NSRA, Nuclear speckle RNA-binding protein A, Arabidopsis thaliana

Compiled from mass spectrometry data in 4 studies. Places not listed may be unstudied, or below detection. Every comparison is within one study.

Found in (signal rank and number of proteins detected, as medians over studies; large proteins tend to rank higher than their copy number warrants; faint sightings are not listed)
whole plant — rank 4500 of 10000 (1 study)

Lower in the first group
Arabidopsis thaliana plants; nitrogen starvation vs control with nitrogen, in atg5 knockout: quantified only in atg5 control (n=4)

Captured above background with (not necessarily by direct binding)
pull-downs with beads from nucleoplasmic protein extract of Arabidopsis thaliana; AtGRP7 RNA-bait pull-down vs empty beads: 2.5x (n=4)
streptavidin pull-downs from 10-day-old Arabidopsis thaliana seedlings; PININ-TurboID vs TurboID-YFP control: quantified only in PININ-TurboID (n=3)